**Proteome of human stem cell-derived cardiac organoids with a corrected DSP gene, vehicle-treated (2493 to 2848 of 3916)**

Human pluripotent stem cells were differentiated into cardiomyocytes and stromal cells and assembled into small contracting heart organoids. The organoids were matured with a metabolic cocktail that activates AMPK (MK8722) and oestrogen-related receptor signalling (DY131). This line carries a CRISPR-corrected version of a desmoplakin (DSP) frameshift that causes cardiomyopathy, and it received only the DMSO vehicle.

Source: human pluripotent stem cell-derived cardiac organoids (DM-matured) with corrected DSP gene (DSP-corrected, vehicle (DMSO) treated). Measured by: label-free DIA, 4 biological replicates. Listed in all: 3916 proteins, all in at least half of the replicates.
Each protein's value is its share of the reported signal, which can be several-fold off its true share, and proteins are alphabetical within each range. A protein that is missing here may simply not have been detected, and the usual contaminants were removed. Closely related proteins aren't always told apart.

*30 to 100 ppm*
• ABR, Active breakpoint cluster region-related protein
• ACSL4, Long-chain-fatty-acid--CoA ligase 4
• ACTR10, Actin-related protein 10
• ACY1, Aminoacylase-1
• ADHFE1, Hydroxyacid-oxoacid transhydrogenase, mitochondrial
• ADSS2, Adenylosuccinate synthetase isozyme 2
• AGFG1, Arf-GAP domain and FG repeat-containing protein 1
• AK4, Adenylate kinase 4, mitochondrial
• AKAP8L, A-kinase anchor protein 8-like
• ALPK3, Alpha-protein kinase 3
• APIP, Methylthioribulose-1-phosphate dehydratase
• APOBEC3B/APOBEC3D, DNA dC->dU-editing enzyme APOBEC-3B
• APP, Amyloid-beta precursor protein
• ARF5, ADP-ribosylation factor 5
• ARMC10, Armadillo repeat-containing protein 10
• ASAH2/ASAH2B, Neutral ceramidase
• ASH2L, Set1/Ash2 histone methyltransferase complex subunit ASH2
• ASMTL, Probable bifunctional dTTP/UTP pyrophosphatase/methyltransferase protein
• ATE1, Arginyl-tRNA--protein transferase 1
• ATP13A1, Endoplasmic reticulum transmembrane helix translocase
• ATP1B4, Protein ATP1B4
• ATP6V1D, V-type proton ATPase subunit D
• ATP6V1F, V-type proton ATPase subunit F
• ATP6V1G1, V-type proton ATPase subunit G 1
• ATPAF1, ATP synthase mitochondrial F1 complex assembly factor 1
• BCAS2, Pre-mRNA-splicing factor SPF27
• BCS1L, Mitochondrial chaperone BCS1
• BRD3/BRD4, Bromodomain-containing protein 3
• C11orf68, UPF0696 protein C11orf68
• CACNA2D2, Voltage-dependent calcium channel subunit alpha-2/delta-2
• CARM1, Histone-arginine methyltransferase CARM1
• CARS1, Cysteine--tRNA ligase, cytoplasmic
• CARS2, Probable cysteine--tRNA ligase, mitochondrial
• CAVIN3, Caveolae-associated protein 3
• CBFB, Core-binding factor subunit beta
• CCDC134, Coiled-coil domain-containing protein 134
• CCDC22, Coiled-coil domain-containing protein 22
• CD2BP2, CD2 antigen cytoplasmic tail-binding protein 2
• CDC42BPB, Serine/threonine-protein kinase MRCK beta
• CDC73, Parafibromin
• CDK2/CDK3, Cyclin-dependent kinase 2
• CDS2, Phosphatidate cytidylyltransferase 2
• CERT1, Ceramide transfer protein
• CHAMP1, Chromosome alignment-maintaining phosphoprotein 1
• CHORDC1, Cysteine and histidine-rich domain-containing protein 1
• CLPB, Mitochondrial disaggregase
• CLTCL1, Clathrin heavy chain 2
• CLUH, Clustered mitochondria protein homolog
• CNOT1, CCR4-NOT transcription complex subunit 1
• CNRIP1, CB1 cannabinoid receptor-interacting protein 1
• COA7, Cytochrome c oxidase assembly factor 7
• COL16A1, Collagen alpha-1(XVI) chain
• COPS7B, COP9 signalosome complex subunit 7b
• COQ6, Ubiquinone biosynthesis monooxygenase COQ6, mitochondrial
• CORO7, Coronin-7
• COX7A2L, Cytochrome c oxidase subunit 7A2-like, mitochondrial
• CPPED1, Serine/threonine-protein phosphatase CPPED1
• CRELD1, Protein disulfide isomerase CRELD1
• CRTAP, Cartilage-associated protein
• CSPG4, Chondroitin sulfate proteoglycan 4
• CUL2, Cullin-2
• CUL4A, Cullin-4A
• CUL4B, Cullin-4B
• CUL7, Cullin-7
• CUX2/CUX1, Homeobox protein cut-like 2
• CXCL12, Stromal cell-derived factor 1
• CYFIP2, Cytoplasmic FMR1-interacting protein 2
• DAPK3, Death-associated protein kinase 3
• DCAF7, DDB1- and CUL4-associated factor 7
• DCPS, m7GpppX diphosphatase
• DDX18, ATP-dependent RNA helicase DDX18
• DDX42, ATP-dependent RNA helicase DDX42
• DERA, Deoxyribose-phosphate aldolase
• DHX16, Pre-mRNA-splicing factor ATP-dependent RNA helicase DHX16
• DIAPH1, Protein diaphanous homolog 1
• DIS3, Exosome complex exonuclease RRP44
• DMAC2L, ATP synthase subunit s, mitochondrial
• DNAJB1, DnaJ homolog subfamily B member 1
• DNAJC19, Mitochondrial import inner membrane translocase subunit TIM14
• DPM3, Dolichol-phosphate mannosyltransferase subunit 3
• ECSIT, Evolutionarily conserved signaling intermediate in Toll pathway, mitochondrial
• EFHD2, EF-hand domain-containing protein D2
• EIF2B1, Translation initiation factor eIF2B subunit alpha
• EIF2B5, Translation initiation factor eIF2B subunit epsilon
• EIF4G3, Eukaryotic translation initiation factor 4 gamma 3
• ENDOG, Endonuclease G, mitochondrial
• EPHA4/EPHB3/EPHB1/…, Ephrin type-A receptor 4
• ERC1, ELKS/Rab6-interacting/CAST family member 1
• ESYT2, Extended synaptotagmin-2
• EXOC3, Exocyst complex component 3
• EXOC4, Exocyst complex component 4
• EXOC8, Exocyst complex component 8
• EXOSC6, Exosome complex component MTR3
• FAM114A2, Protein FAM114A2
• FAM3C, Protein FAM3C
• FBXO22, F-box only protein 22
• FHOD3, FH1/FH2 domain-containing protein 3
• FLAD1, FAD synthase
• FOXK1, Forkhead box protein K1
• GALNS, N-acetylgalactosamine-6-sulfatase
• GALNT1/GALNT13, Polypeptide N-acetylgalactosaminyltransferase 1
• GAS6, Growth arrest-specific protein 6
• GATD1, Glutamine amidotransferase-like class 1 domain-containing protein 1
• GBA1, Lysosomal acid glucosylceramidase
• GBF1, Golgi-specific brefeldin A-resistance guanine nucleotide exchange factor 1
• GCA, Grancalcin
• GGCX, Vitamin K-dependent gamma-carboxylase
• GID8, Glucose-induced degradation protein 8 homolog
• GIPC3/GIPC1, PDZ domain-containing protein GIPC3
• GIT2, ARF GTPase-activating protein GIT2
• GLUL, Glutamine synthetase
• GLYR1, Cytokine-like nuclear factor N-PAC
• GNAO1, Guanine nucleotide-binding protein G(o) subunit alpha
• GNPAT, Dihydroxyacetone phosphate acyltransferase
• GORASP2, Golgi reassembly-stacking protein 2
• GPHN, Gephyrin
• GTF2F1, General transcription factor IIF subunit 1
• GTF2F2, General transcription factor IIF subunit 2
• GTF3C4, General transcription factor 3C polypeptide 4
• GTPBP4, GTP-binding protein 4
• HAT1, Histone acetyltransferase type B catalytic subunit
• HBB/HBD, Hemoglobin subunit beta
• HDDC2, 5'-deoxynucleotidase HDDC2
• HIF1AN, Hypoxia-inducible factor 1-alpha inhibitor
• HM13, Signal peptide peptidase
• HS2ST1, Heparan sulfate 2-O-sulfotransferase 1
• HSPA14, Heat shock 70 kDa protein 14
• HSPA2, Heat shock-related 70 kDa protein 2
• HSPB6, Heat shock protein beta-6
• HTRA3, Serine protease HTRA3
• IBA57, Iron-sulfur cluster assembly factor IBA57, mitochondrial
• IFT25, Intraflagellar transport protein 25 homolog
• IGF2, Insulin-like growth factor 2
• IPO11, Importin-11
• IQGAP1, Ras GTPase-activating-like protein IQGAP1
• IRF2BP1, Interferon regulatory factor 2-binding protein 1
• ITM2B, Integral membrane protein 2B
• ITSN1, Intersectin-1
• KDELR1, ER lumen protein-retaining receptor 1
• KDSR, 3-ketodihydrosphingosine reductase
• KIF2A, Kinesin-like protein KIF2A
• KLC4, Kinesin light chain 4
• KPNA4, Importin subunit alpha-3
• L3HYPDH, Trans-3-hydroxy-L-proline dehydratase
• LAMTOR1, Ragulator complex protein LAMTOR1
• LBR, Delta(14)-sterol reductase LBR
• LCLAT1, Lysocardiolipin acyltransferase 1
• LCMT1, Leucine carboxyl methyltransferase 1
• LIG3, DNA ligase 3
• LIN7C, Protein lin-7 homolog C
• LOX, Protein-lysine 6-oxidase
• LOXL2, Lysyl oxidase homolog 2
• LRRC17, Leucine-rich repeat-containing protein 17
• LRRC40, Leucine-rich repeat-containing protein 40
• LRRFIP1, Leucine-rich repeat flightless-interacting protein 1
• LSM14A, Protein LSM14 homolog A
• LXN, Latexin
• MAGI1, Membrane-associated guanylate kinase, WW and PDZ domain-containing protein 1
• MALSU1, Mitochondrial assembly of ribosomal large subunit protein 1
• MAOB, Amine oxidase [flavin-containing] B
• MAP2K2, Dual specificity mitogen-activated protein kinase kinase 2
• MAPK3, Mitogen-activated protein kinase 3
• MAPKAPK2, MAP kinase-activated protein kinase 2
• MARK3, MAP/microtubule affinity-regulating kinase 3
• MBOAT7, Membrane-bound acylglycerophosphatidylinositol O-acyltransferase MBOAT7
• MCEE, Methylmalonyl-CoA epimerase, mitochondrial
• MFN1, Mitofusin-1
• MFSD10, Major facilitator superfamily domain-containing protein 10
• Mgu, Uroporphyrinogen-III synthase
• MIPEP, Mitochondrial intermediate peptidase
• MLST8, Target of rapamycin complex subunit LST8
• MOB1B/MOB1A, MOB kinase activator 1B
• MPDU1, Mannose-P-dolichol utilization defect 1 protein
• MRAS, Ras-related protein M-Ras
• MRPL3, Large ribosomal subunit protein uL3m
• MRPL32, Large ribosomal subunit protein bL32m
• MRPL48, Large ribosomal subunit protein mL48
• MRPL55, Large ribosomal subunit protein mL55
• MSMO1, Methylsterol monooxygenase 1
• MSRB2, Methionine-R-sulfoxide reductase B2, mitochondrial
• MTHFS, 5-formyltetrahydrofolate cyclo-ligase
• MTIF2, Translation initiation factor IF-2, mitochondrial
• MTPAP, Poly(A) RNA polymerase, mitochondrial
• MTREX, Exosome RNA helicase MTR4
• MXRA7, Matrix-remodeling-associated protein 7
• MYBBP1A, Myb-binding protein 1A
• MYH4/MYH8, Myosin-4
• MYO1A/MYO1B, Unconventional myosin-Ia
• MYZAP, Myocardial zonula adherens protein
• NAA50, N-alpha-acetyltransferase 50
• NAXD, ATP-dependent (S)-NAD(P)H-hydrate dehydratase
• NCSTN, Nicastrin
• NDRG3, Protein NDRG3
• NECAP1, Adaptin ear-binding coat-associated protein 1
• NECTIN1, Nectin-1
• NEDD4L, E3 ubiquitin-protein ligase NEDD4-like
• NELFA, Negative elongation factor A
• NFKB1, Nuclear factor NF-kappa-B p105 subunit
• NGLY1, Peptide-N(4)-(N-acetyl-beta-glucosaminyl)asparagine amidase
• NHP2, H/ACA ribonucleoprotein complex subunit 2
• NKX2-5/NKX2-1/NKX2-4, Homeobox protein Nkx-2.5
• NPNT, Nephronectin
• NQO2, Ribosyldihydronicotinamide dehydrogenase [quinone]
• NTMT1, N-terminal Xaa-Pro-Lys N-methyltransferase 1
• NUMB, Protein numb homolog
• NUP107, Nuclear pore complex protein Nup107
• NUP155, Nuclear pore complex protein Nup155
• NUP88, Nuclear pore complex protein Nup88
• NUP98, Nuclear pore complex protein Nup98-Nup96
• NXF1, Nuclear RNA export factor 1
• OGN, Mimecan
• OGT, UDP-N-acetylglucosamine--peptide N-acetylglucosaminyltransferase 110 kDa subunit
• OSBP, Oxysterol-binding protein 1
• OSTF1, Osteoclast-stimulating factor 1
• OVCA2, Esterase OVCA2
• P3H1, Prolyl 3-hydroxylase 1
• PAF1, RNA polymerase II-associated factor 1 homolog
• PAK4, Serine/threonine-protein kinase PAK 4
• PARS2, Probable proline--tRNA ligase, mitochondrial
• PAWR, PRKC apoptosis WT1 regulator protein
• PBRM1, Protein polybromo-1
• PC, Pyruvate carboxylase, mitochondrial
• PCNP, PEST proteolytic signal-containing nuclear protein
• PDS5A, Sister chromatid cohesion protein PDS5 homolog A
• PDS5B, Sister chromatid cohesion protein PDS5 homolog B
• PIGK, GPI-anchor transamidase
• PIGT, GPI-anchor transamidase component PIGT
• PIGU, GPI-anchor transamidase component PIGU
• PIP4K2A, Phosphatidylinositol 5-phosphate 4-kinase type-2 alpha
• PIP4K2B, Phosphatidylinositol 5-phosphate 4-kinase type-2 beta
• PLA2G15, Lysosomal phospholipase A and acyltransferase
• PLCG1, 1-phosphatidylinositol 4,5-bisphosphate phosphodiesterase gamma-1
• PLGRKT, Plasminogen receptor (KT)
• PLRG1, Pleiotropic regulator 1
• PNPO, Pyridoxine-5'-phosphate oxidase
• POFUT1, GDP-fucose protein O-fucosyltransferase 1
• POLDIP3, Polymerase delta-interacting protein 3
• PPFIBP1/PPFIBP2, Liprin-beta-1
• PPIH, Peptidyl-prolyl cis-trans isomerase H
• PPIL4, Peptidyl-prolyl cis-trans isomerase-like 4
• PPM1B/PPM1A, Protein phosphatase 1B
• PPME1, Protein phosphatase methylesterase 1
• PPOX, Protoporphyrinogen oxidase
• PPP1CC, Serine/threonine-protein phosphatase PP1-gamma catalytic subunit
• PPP1R8, Nuclear inhibitor of protein phosphatase 1
• PPP3R1, Calcineurin subunit B type 1
• PPP6R2, Serine/threonine-protein phosphatase 6 regulatory subunit 2
• PPP6R3, Serine/threonine-protein phosphatase 6 regulatory subunit 3
• PRPF38A, Pre-mRNA-splicing factor 38A
• PRTFDC1, Phosphoribosyltransferase domain-containing protein 1
• PSAT1, Phosphoserine aminotransferase
• PYROXD2, Pyridine nucleotide-disulfide oxidoreductase domain-containing protein 2
• RAB3IP, Rab-3A-interacting protein
• RABGEF1, Rab5 GDP/GTP exchange factor
• RAI14, Ankycorbin
• RANBP2, E3 SUMO-protein ligase RanBP2
• RAP1A, Ras-related protein Rap-1A
• RAP1GDS1, Rap1 GTPase-GDP dissociation stimulator 1
• RBM10, RNA-binding protein 10
• RBM15, RNA-binding protein 15
• RBM17, Splicing factor 45
• RELA, Transcription factor p65
• RHOG, Rho-related GTP-binding protein RhoG
• RMND1, Required for meiotic nuclear division protein 1 homolog
• RNF126, E3 ubiquitin-protein ligase RNF126
• RNMT, mRNA cap guanine-N(7) methyltransferase
• RRS1, Ribosome biogenesis regulatory protein homolog
• S100A16, Protein S100-A16
• S100A9, Protein S100-A9
• SAFB2, Scaffold attachment factor B2
• SAMHD1, Deoxynucleoside triphosphate triphosphohydrolase SAMHD1
• SBF1, Myotubularin-related protein 5
• SCRIB, Protein scribble homolog
• SCRN3, Secernin-3
• SDF2, Stromal cell-derived factor 2
• SDHC, Succinate dehydrogenase cytochrome b560 subunit, mitochondrial
• SEC16A, Protein transport protein Sec16A
• SEH1L, Nucleoporin SEH1
• SELENOF, Selenoprotein F
• SELENOH, Selenoprotein H
• SENP3, Sentrin-specific protease 3
• SIN3A, Paired amphipathic helix protein Sin3a
• SKIC2, Superkiller complex protein 2
• SLAIN2, SLAIN motif-containing protein 2
• SLC12A4, Solute carrier family 12 member 4
• SLC25A22, Mitochondrial glutamate carrier 1
• SLC30A9, Proton-coupled zinc antiporter SLC30A9, mitochondrial
• SMAP, Small acidic protein
• SMARCA1, SWI/SNF-related matrix-associated actin-dependent regulator of chromatin subfamily A member 1
• SMCHD1, Structural maintenance of chromosomes flexible hinge domain-containing protein 1
• SNAP29, Synaptosomal-associated protein 29
• SNF8, Vacuolar-sorting protein SNF8
• SNRPF, Small nuclear ribonucleoprotein F
• SON, Protein SON
• SPAG9, C-Jun-amino-terminal kinase-interacting protein 4
• SPR, Sepiapterin reductase
• SREK1, Splicing regulatory glutamine/lysine-rich protein 1
• SRRM1, Serine/arginine repetitive matrix protein 1
• SSBP4/SSBP3/SSBP2, Single-stranded DNA-binding protein 4
• SSU72, RNA polymerase II subunit A C-terminal domain phosphatase SSU72
• STAM2, Signal transducing adapter molecule 2
• STARD10, START domain-containing protein 10
• STK38L, Serine/threonine-protein kinase 38-like
• STOM, Stomatin
• STRIP2, Striatin-interacting protein 2
• STRN4, Striatin-4
• STX10, Syntaxin-10
• STYXL2, Serine/threonine/tyrosine-interacting-like protein 2
• SULF2, Extracellular sulfatase Sulf-2
• SUPV3L1, ATP-dependent RNA helicase SUPV3L1, mitochondrial
• TACO1, Translational activator of cytochrome c oxidase 1
• TAMM41, Phosphatidate cytidylyltransferase, mitochondrial
• TBC1D24, TBC1 domain family member 24
• TIMM22, Mitochondrial import inner membrane translocase subunit Tim22
• TIMM9, Mitochondrial import inner membrane translocase subunit Tim9
• TIMP3, Metalloproteinase inhibitor 3
• TM9SF2, Transmembrane 9 superfamily member 2
• TMCO1, Calcium load-activated calcium channel
• TMEM30B/TMEM30A, Cell cycle control protein 50B
• TMLHE, Trimethyllysine dioxygenase, mitochondrial
• TMT1A, Thiol S-methyltransferase TMT1A
• TMTC3, Protein O-mannosyl-transferase TMTC3
• TNKS1BP1, 182 kDa tankyrase-1-binding protein
• TPMT, Thiopurine S-methyltransferase
• TRH, Pro-thyrotropin-releasing hormone
• TRIM54, Tripartite motif-containing protein 54
• TRIM63, E3 ubiquitin-protein ligase TRIM63
• TRIP6, Thyroid receptor-interacting protein 6
• TSC2, Tuberin
• TSC22D4, TSC22 domain family protein 4
• TTC38, Tetratricopeptide repeat protein 38
• UBA5, Ubiquitin-like modifier-activating enzyme 5
• UBE2G1, Ubiquitin-conjugating enzyme E2 G1
• UBE2Z, Ubiquitin-conjugating enzyme E2 Z
• UBP1, Upstream-binding protein 1
• UBR1, E3 ubiquitin-protein ligase UBR1
• UBXN4, UBX domain-containing protein 4
• UQCC1, Ubiquinol-cytochrome c reductase complex assembly factor 1
• USP10, Ubiquitin carboxyl-terminal hydrolase 10
• USP11, Ubiquitin carboxyl-terminal hydrolase 11
• VKORC1L1, Vitamin K epoxide reductase complex subunit 1-like protein 1
• VPS16, Vacuolar protein sorting-associated protein 16 homolog
• VPS26B, Vacuolar protein sorting-associated protein 26B
• VPS36, Vacuolar protein-sorting-associated protein 36
• VPS37A, Vacuolar protein sorting-associated protein 37A
• VWA5A, von Willebrand factor A domain-containing protein 5A
• VWA8, von Willebrand factor A domain-containing protein 8
• WASL, Actin nucleation-promoting factor WASL
• YLPM1, YLP motif-containing protein 1
• YME1L1, ATP-dependent zinc metalloprotease YME1L1
• ZC2HC1A, Zinc finger C2HC domain-containing protein 1A
• ZFR, Zinc finger RNA-binding protein
• ZMYM4/ZMYM3, Zinc finger MYM-type protein 4
• ZNF324B/ZNF324, Zinc finger protein 324B
• ZNF512B, Zinc finger protein 512B
• ZRANB2, Zinc finger Ran-binding domain-containing protein 2